# Ptprn (Receptor-type tyrosine-protein phosphatase-like N), Mus musculus

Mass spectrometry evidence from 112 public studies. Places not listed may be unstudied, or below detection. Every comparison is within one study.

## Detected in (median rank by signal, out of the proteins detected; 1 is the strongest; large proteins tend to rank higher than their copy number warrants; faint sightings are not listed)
dentate gyrus | no. 420 of 4700 (1 study)
suprachiasmatic nucleus | no. 340 of 1500 (1 study)
cerebrospinal fluid | no. 300 of 1100 (7 studies, 190 to 550)
pancreatic islets | no. 700 of 5500 (7 studies, 20 to 930)
MIN6 cells | no. 930 of 5600 (2 studies, 920 to 940)
hypothalamus | no. 900 of 3900 (9 studies, middle half 660 to 1000)
thalamus | no. 2000 of 8800 (1 study)
frontal cortex | no. 1700 of 5400 (2 studies)
pancreatic beta cells | no. 1300 of 2700 (2 studies, 160 to 2400)
olfactory bulb | no. 1700 of 4800 (2 studies, 1600 to 1900)
midbrain | no. 2200 of 5100 (1 study)
ventral tegmental area | no. 1800 of 3200 (1 study)
circle of Willis | no. 2100 of 4000 (1 study)
striatum | no. 2500 of 5700 (7 studies, 1100 to 4400)
hippocampal neurons | no. 3100 of 8000 (1 study)
cultured hippocampal neurons | no. 2400 of 4400 (1 study)
brain | no. 2800 of 6000 (27 studies, middle half 2200 to 3200)
nucleus accumbens | no. 2700 of 5400 (1 study)
hippocampal graft (Homo sapiens with Mus musculus) | no. 3400 of 7600 (1 study)
cortex | no. 2800 of 5400 (2 studies, 2700 to 3000)
hippocampus | no. 2800 of 5300 (19 studies, middle half 2100 to 3800)
cerebral cortex | no. 3300 of 6800 (6 studies, 2500 to 4600)
jejunum | no. 4200 of 7600 (2 studies, 1700 to 6800)
liver | no. 5400 of 11000 (1 study)
forebrain | no. 4600 of 7600 (1 study)
proximal colon | no. 4100 of 5900 (1 study)
primary neurons | no. 5200 of 9200 (1 study)
prefrontal cortex | no. 4400 of 6400 (1 study)
large intestine | no. 4800 of 7300 (1 study)
colon | no. 5600 of 9400 (2 studies, 5500 to 5800)
intestine | no. 5400 of 8000 (1 study)
kidney | no. 7100 of 11000 (1 study)

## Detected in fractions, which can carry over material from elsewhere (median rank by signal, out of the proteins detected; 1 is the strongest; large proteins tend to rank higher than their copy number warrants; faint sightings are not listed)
MIN6 cells, extracellular vesicles | no. 130 of 1100 (1 study)
brain, extracellular vesicles | no. 580 of 3700 (1 study)
brain, membranes | no. 1300 of 4600 (1 study)
cerebral cortex, synaptoneurosomes | no. 2100 of 8600 (1 study)

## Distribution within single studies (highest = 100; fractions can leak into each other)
brain 100, liver 58, kidney 26
dorsal spinal cord 100, sciatic nerve 12, dorsal root ganglion 10
tectum 100, striatum 98, septum 80, frontal cortex 47, down to cerebellum 18

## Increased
4 weeks vs 1 week of age, in brain of C57BL/6J mice: 2.8-fold (n=9)
lysolecithin lesion at 7 dpi vs no injection, in corpus callosum of mice: 1.6-fold (n=4)

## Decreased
oxaliplatin (50 uM, 48 h) vs vehicle, in cultured dorsal root ganglion explants of adult wild-type mice: 1.6-fold (n=4)
Hpb infection (day 14) vs naive, in mast cell ST2 cKO mice, in duodenum of adult MCPT5Cre x ST2f/f mast cell ST2 conditional knockout mice: 3.9-fold (n=4)
Ctu1 knockout vs control, both with 50 nM rapamycin, in mouse EPP2 pancreatic cancer cells with doxycycline-induced Cas9: 1.8-fold (n=5)
Elp3 knockout vs control, both with 50 nM rapamycin, in mouse EPP2 pancreatic cancer cells with doxycycline-induced Cas9: 1.5-fold (n=5)
spared nerve injury vs sham surgery, 14 days after, in sciatic nerve of 4-week-old male mice: 1.8-fold (n=6)

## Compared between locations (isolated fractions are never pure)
cerebellum vs frontal cortex, in Mus musculus: 2.8-fold lower (n=8)
dorsal spinal cord vs dorsal root ganglia, in Mus musculus: 9.6-fold higher (n=6)
cranial vs spinal motor neurons, both untreated at 0 h, in Mus musculus: 3-fold higher (n=2)
kidney vs brain, in Mus musculus: 4-fold lower (n=2)
liver vs brain, in Mus musculus: 1.7-fold lower (n=2)

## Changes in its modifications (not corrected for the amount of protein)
S414 O-GalNAc glycosylation (Q60673): Galnt3 knockout vs wild type, in submandibular gland of six-month-old female mice: 1.7-fold higher (n=2)
T434 O-GalNAc glycosylation (Q60673): Galnt3 knockout vs wild type, in submandibular gland of six-month-old female mice: 1.4-fold higher (n=2)
Y628 phosphotyrosine (Q60673): Fgfr2 lacking exon 18 vs full-length Fgfr2, in mouse NMuMG mammary epithelial cells stably expressing the indicated construct: 1.9-fold higher (n=3)